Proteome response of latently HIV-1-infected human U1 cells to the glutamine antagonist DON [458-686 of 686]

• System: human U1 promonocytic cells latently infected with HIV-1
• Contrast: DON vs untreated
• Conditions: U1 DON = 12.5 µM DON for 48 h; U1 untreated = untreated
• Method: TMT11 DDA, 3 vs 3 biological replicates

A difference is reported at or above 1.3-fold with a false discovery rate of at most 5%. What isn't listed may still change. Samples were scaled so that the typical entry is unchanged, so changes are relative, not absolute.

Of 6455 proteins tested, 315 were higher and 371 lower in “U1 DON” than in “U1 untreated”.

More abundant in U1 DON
Sphingosine-1-phosphate lyase 1 (SGPL1): 1.4x; Iron-sulfur cluster co-chaperone protein HscB (HSCB): 1.4x; Dynein light chain 2, cytoplasmic (DYNLL2): 1.4x; Phosphatidylserine lipase ABHD16A (ABHD16A): 1.4x; Serine/threonine-protein kinase VRK1 (VRK1): 1.3x; FAS-associated factor 2 (FAF2): 1.3x; Nicotinamide/nicotinic acid mononucleotide adenylyltransferase 1 (NMNAT1): 1.3x; Fos-related antigen 2 (FOSL2): 1.3x; Putative Polycomb group protein ASXL3 (ASXL3): 1.3x; N-acetyltransferase ESCO2 (ESCO2): 1.3x; Protein C-mannosyl-transferase DPY19L1 (DPY19L1): 1.3x; Stromal interaction molecule 1 (STIM1): 1.3x; Estradiol 17-beta-dehydrogenase 11 (HSD17B11): 1.3x; Geminin (GMNN): 1.3x; SH3 and PX domain-containing protein 2B (SH3PXD2B): 1.3x; Adaptin ear-binding coat-associated protein 1 (NECAP1): 1.3x; ER membrane protein complex subunit 5 (MMGT1): 1.3x; Vacuolar ATPase assembly protein VMA12 (VMA12): 1.3x.
Tumor necrosis factor alpha-induced protein 2 (TNFAIP2): 1.3x; Zinc finger protein 281 (ZNF281): 1.3x; Inactive hydroxysteroid dehydrogenase-like protein 1 (HSDL1): 1.3x; GPI-anchor transamidase component GPAA1 (GPAA1): 1.3x; Dynein axonemal heavy chain 9 (DNAH9): 1.3x; Retinol dehydrogenase 10 (RDH10): 1.3x; Nonsense-mediated mRNA decay factor SMG8 (SMG8): 1.3x; Mitochondrial fission factor (MFF): 1.3x; Transmembrane protein 263 (TMEM263): 1.3x; 1-acyl-sn-glycerol-3-phosphate acyltransferase alpha (AGPAT1): 1.3x; DNA dC->dU-editing enzyme APOBEC-3G (APOBEC3G): 1.3x; [Pyruvate dehydrogenase [acetyl-transferring]]-phosphatase 1, mitochondrial (PDP1): 1.3x; Cap-specific mRNA (nucleoside-2'-O-)-methyltransferase 1 (CMTR1): 1.3x; Charged multivesicular body protein 2a (CHMP2A): 1.3x; Caspase recruitment domain-containing protein 8 (CARD8): 1.3x; Sideroflexin-2 (SFXN2): 1.3x; Reticulon-3 (RTN3): 1.3x; Neutral cholesterol ester hydrolase 1 (NCEH1): 1.3x.
Density-regulated protein (DENR): 1.3x; Regulator of nonsense transcripts 3B (UPF3B): 1.3x; SWI/SNF-related matrix-associated actin-dependent regulator of chromatin subfamily A member 5 (SMARCA5): 1.3x; Membrane-associated progesterone receptor component 2 (PGRMC2): 1.3x; Cytochrome b5 type B (CYB5B): 1.3x; Targeting protein for Xklp2 (TPX2): 1.3x; Myoferlin (MYOF): 1.3x; Unconventional myosin-If (MYO1F): 1.3x; Ras-related protein Rab-7L1 (RAB29): 1.3x; Sodium channel modifier 1 (SCNM1): 1.3x; Coiled-coil domain-containing protein 144A (CCDC144A): 1.3x; E3 ubiquitin-protein ligase TRIM21 (TRIM21): 1.3x; Thymidine kinase, cytosolic (TK1): 1.3x; Methyl-CpG-binding domain protein 1 (MBD1): 1.3x; N-acylglucosamine 2-epimerase (RENBP): 1.3x; Myosin-10 (MYH10): 1.3x; Zinc finger protein 280D (ZNF280D): 1.3x; EKC/KEOPS complex subunit TP53RK (TP53RK): 1.3x.
Kinesin-like protein KIF11 (KIF11): 1.3x; Lysosomal-associated transmembrane protein 5 (LAPTM5): 1.3x; Chromodomain Y-like protein 2 (CDYL2): 1.3x; Mitochondrial fission 1 protein (FIS1): 1.3x; Centrin-2 (CETN2): 1.3x; BCL11 transcription factor A (BCL11A): 1.3x; Calcium load-activated calcium channel (TMCO1): 1.3x; Malectin (MLEC): 1.3x; Nuclear body protein SP140-like protein (SP140L): 1.3x; E3 ubiquitin-protein ligase MARCHF5 (MARCHF5): 1.3x; Transmembrane glycoprotein NMB (GPNMB): 1.3x; Golgi SNAP receptor complex member 2 (GOSR2): 1.3x; Protein mono-ADP-ribosyltransferase PARP4 (PARP4): 1.3x; Coiled-coil domain-containing protein 97 (CCDC97): 1.3x; Hexokinase-3 (HK3): 1.3x; Sororin (CDCA5): 1.3x; ADP-ribosylation factor-like protein 8A (ARL8A): 1.3x; Microtubule-associated protein 1 light chain 3 beta (MAP1LC3B): 1.3x.
WAS/WASL-interacting protein family member 1 (WIPF1): 1.3x; Dehydrogenase/reductase SDR family member 4 (DHRS4): 1.3x; Proteolipid protein 2 (PLP2): 1.3x; Histone chaperone ASF1B (ASF1B): 1.3x; Multivesicular body subunit 12A (MVB12A): 1.3x; TRAF3-interacting JNK-activating modulator (TRAF3IP3): 1.3x; Tripartite motif-containing protein 59 (TRIM59): 1.3x; Intraflagellar transport protein 27 homolog (IFT27): 1.3x; Microtubule-associated protein 1S (MAP1S): 1.3x; Annexin A4 (ANXA4): 1.3x; Protein mono-ADP-ribosyltransferase PARP9 (PARP9): 1.3x; Methylmalonyl-CoA epimerase, mitochondrial (MCEE): 1.3x; Sister chromatid cohesion protein PDS5 homolog B (PDS5B): 1.3x; Alpha-(1,3)-fucosyltransferase 4 (FUT4): 1.3x; Heparan sulfate 2-O-sulfotransferase 1 (HS2ST1): 1.3x.

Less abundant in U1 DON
BTB/POZ domain-containing protein KCTD5 (KCTD5): 1.4x; Thymidine phosphorylase (TYMP): 1.4x; Transcription factor AP-4 (TFAP4): 1.4x; MKI67 FHA domain-interacting nucleolar phosphoprotein (NIFK): 1.4x; Large ribosomal subunit protein uL24m (MRPL24): 1.4x; Cytochrome c oxidase subunit 7B, mitochondrial (COX7B): 1.4x; Heat shock cognate 71 kDa protein (HSPA8): 1.4x; Protein phosphatase 1 regulatory subunit 14B (PPP1R14B): 1.4x; Ribosome quality control complex subunit TCF25 (TCF25): 1.4x; Large ribosomal subunit protein eL43 (RPL37A): 1.4x; NEDD4-like E3 ubiquitin-protein ligase WWP1 (WWP1): 1.4x; 182 kDa tankyrase-1-binding protein (TNKS1BP1): 1.4x; Histone-lysine N-methyltransferase SETD2 (SETD2): 1.4x; Kidney mitochondrial carrier protein 1 (SLC25A30): 1.4x; ATP-dependent RNA helicase DHX30 (DHX30): 1.4x; Large ribosomal subunit protein mL54 (MRPL54): 1.4x; Clustered mitochondria protein homolog (CLUH): 1.4x; GTPase Era, mitochondrial (ERAL1): 1.4x; Myb-binding protein 1A (MYBBP1A): 1.4x; Mitochondrial mRNA pseudouridine synthase RPUSD3 (RPUSD3): 1.4x; Activating transcription factor 7-interacting protein 1 (ATF7IP): 1.4x; Large ribosomal subunit protein mL39 (MRPL39): 1.4x; Lysosomal dipeptide transporter MFSD1 (MFSD1): 1.4x; Arrestin domain-containing protein 1 (ARRDC1): 1.4x.
Dystroglycan 1 (DAG1): 1.4x; Interferon-related developmental regulator 2 (IFRD2): 1.4x; PALM2-AKAP2 fusion protein (PALM2AKAP2): 1.4x; Ubiquitin-ribosomal protein eL40 fusion protein (UBA52): 1.4x; Small ribosomal subunit protein mS29 (DAP3): 1.4x; Ribosomal RNA processing protein 1 homolog A (RRP1): 1.4x; E3 ubiquitin-protein ligase RNF146 (RNF146): 1.4x; Large ribosomal subunit protein uL13 (RPL13A): 1.4x; HAUS augmin-like complex subunit 8 (HAUS8): 1.4x; Mitochondrial inner membrane protein OXA1L (OXA1L): 1.4x; Calcipressin-1 (RCAN1): 1.4x; Palmitoyl-protein thioesterase 1 (PPT1): 1.4x; Small ribosomal subunit protein uS15m (MRPS15): 1.4x; NADH dehydrogenase [ubiquinone] 1 alpha subcomplex subunit 2 (NDUFA2): 1.4x; Mothers against decapentaplegic homolog 2 (SMAD2): 1.4x; Tumor necrosis factor ligand superfamily member 13B (TNFSF13B): 1.4x; SR-related and CTD-associated factor 8 (SCAF8): 1.4x; Small ribosomal subunit protein uS2m (MRPS2): 1.4x; Transferrin receptor protein 1 (TFRC): 1.4x; GRB10-interacting GYF protein 2 (GIGYF2): 1.4x; Activator of 90 kDa heat shock protein ATPase homolog 1 (AHSA1): 1.4x; SH3KBP1-binding protein 1 (SHKBP1): 1.4x; Large ribosomal subunit protein uL18m (MRPL18): 1.4x; Eukaryotic translation initiation factor 4B (EIF4B): 1.4x.
Probable ribosome biogenesis protein RLP24 (RSL24D1): 1.4x; Ribosome biogenesis protein BOP1 (BOP1): 1.4x; Coiled-coil-helix-coiled-coil-helix domain-containing protein 5 (CHCHD5): 1.4x; Dual specificity protein kinase TTK (TTK): 1.4x; Small ribosomal subunit protein uS8 (RPS15A): 1.4x; Autophagy-related protein 9A (ATG9A): 1.4x; Lysosomal protective protein (CTSA): 1.4x; Succinate dehydrogenase assembly factor 3, mitochondrial (SDHAF3): 1.4x; Small ribosomal subunit protein eS17 (RPS17): 1.4x; Centrosomal protein of 57 kDa (CEP57): 1.4x; Chromatin assembly factor 1 subunit A (CHAF1A): 1.4x; Coiled-coil domain-containing protein 178 (CCDC178): 1.4x; RNA-binding protein NOB1 (NOB1): 1.4x; Leucine-rich repeat flightless-interacting protein 1 (LRRFIP1): 1.4x; G patch domain-containing protein 4 (GPATCH4): 1.4x; Disabled homolog 2 (DAB2): 1.4x; Coiled-coil domain-containing protein 117 (CCDC117): 1.4x; Casein kinase I isoform delta (CSNK1D): 1.3x; Elongation factor G, mitochondrial (GFM1): 1.3x; Cyclin-dependent kinase 12 (CDK12): 1.3x; Mitochondrial import inner membrane translocase subunit Tim23 (TIMM23): 1.3x; Scavenger receptor class B member 1 (SCARB1): 1.3x; Large ribosomal subunit protein uL15m (MRPL15): 1.3x; Perilipin-3 (PLIN3): 1.3x.
Cytoplasmic tRNA 2-thiolation protein 1 (CTU1): 1.3x; Large ribosomal subunit protein eL30 (RPL30): 1.3x; Small ribosomal subunit protein eS12 (RPS12): 1.3x; Basigin (BSG): 1.3x; Small ribosomal subunit protein uS7m (MRPS7): 1.3x; NADH-ubiquinone oxidoreductase 75 kDa subunit, mitochondrial (NDUFS1): 1.3x; Monocarboxylate transporter 4 (SLC16A3): 1.3x; Active breakpoint cluster region-related protein (ABR): 1.3x; RWD domain-containing protein 4 (RWDD4): 1.3x; Large ribosomal subunit protein mL45 (MRPL45): 1.3x; Elongation factor 1-delta (EEF1D): 1.3x; Coiled-coil domain-containing protein 124 (CCDC124): 1.3x; Tubulin alpha-1A chain (TUBA1A): 1.3x; Procollagen galactosyltransferase 1 (COLGALT1): 1.3x; DnaJ homolog subfamily B member 6 (DNAJB6): 1.3x; Bromodomain-containing protein 9 (BRD9): 1.3x; Large ribosomal subunit protein mL49 (MRPL49): 1.3x; Fatty acid synthase (FASN): 1.3x; Nucleolar and spindle-associated protein 1 (NUSAP1): 1.3x; Small ribosomal subunit protein uS4 (RPS9): 1.3x; DNA-binding protein SATB1 (SATB1): 1.3x; NADH dehydrogenase [ubiquinone] 1 alpha subcomplex subunit 3 (NDUFA3): 1.3x; Growth hormone-inducible transmembrane protein (GHITM): 1.3x; Small ribosomal subunit protein uS7 (RPS5): 1.3x.
G-rich sequence factor 1 (GRSF1): 1.3x; Renin receptor (ATP6AP2): 1.3x; Small ribosomal subunit protein uS3m (MRPS24): 1.3x; TRPM8 channel-associated factor 1 (TCAF1): 1.3x; 28S rRNA (uridine-N(3))-methyltransferase (SPOUT1): 1.3x; Pseudouridylate synthase TRUB2, mitochondrial (TRUB2): 1.3x; Large ribosomal subunit protein uL1 (RPL10A): 1.3x; Chromatin target of PRMT1 protein (CHTOP): 1.3x; HIG1 domain family member 2A, mitochondrial (HIGD2A): 1.3x; Ribosome biogenesis protein WDR12 (WDR12): 1.3x; Pumilio homolog 2 (PUM2): 1.3x; Ataxin-10 (ATXN10): 1.3x; Pescadillo homolog (PES1): 1.3x; Probable ATP-dependent RNA helicase DDX5 (DDX5): 1.3x; Chondroitin sulfate synthase 3 (CHSY3): 1.3x; FMR1-interacting protein NUFIP2 (NUFIP2): 1.3x; Twisted gastrulation protein homolog 1 (TWSG1): 1.3x; Mitochondrial import inner membrane translocase subunit Tim13 (TIMM13): 1.3x; PR domain zinc finger protein 2 (PRDM2): 1.3x; E3 ubiquitin-protein ligase HECTD1 (HECTD1): 1.3x; Neuroepithelial cell-transforming gene 1 protein (NET1): 1.3x; Inverted formin-2 (INF2): 1.3x; Serine/threonine-protein phosphatase PP1-gamma catalytic subunit (PPP1CC): 1.3x; Transcriptional repressor p66-beta (GATAD2B): 1.3x.
CUGBP Elav-like family member 1 (CELF1): 1.3x; ELAV-like protein 1 (ELAVL1): 1.3x; 5'-nucleotidase domain-containing protein 2 (NT5DC2): 1.3x; NADH dehydrogenase [ubiquinone] iron-sulfur protein 6, mitochondrial (NDUFS6): 1.3x; Cathepsin Z (CTSZ): 1.3x; Large ribosomal subunit protein uL16 (RPL10): 1.3x; Large ribosomal subunit protein mL44 (MRPL44): 1.3x; BOS complex subunit NOMO3 (NOMO3): 1.3x; Lymphocyte cytosolic protein 2 (LCP2): 1.3x; Procollagen-lysine,2-oxoglutarate 5-dioxygenase 1 (PLOD1): 1.3x; Small ribosomal subunit protein uS9m (MRPS9): 1.3x; Calcineurin B homologous protein 3 (TESC): 1.3x; Large ribosomal subunit protein uL1m (MRPL1): 1.3x; Serine/Arginine-related protein 53 (RSRC1): 1.3x; ADP-ribosylation factor-binding protein GGA2 (GGA2): 1.3x; Peptidyl-prolyl cis-trans isomerase FKBP4 (FKBP4): 1.3x; Large ribosomal subunit protein mL37 (MRPL37): 1.3x; Nucleolin (NCL): 1.3x; Small ribosomal subunit protein uS9 (RPS16): 1.3x; RING finger protein 37 (UBOX5): 1.3x; Metal cation symporter ZIP14 (SLC39A14): 1.3x; Spliceosome-associated protein CWC15 homolog (CWC15): 1.3x.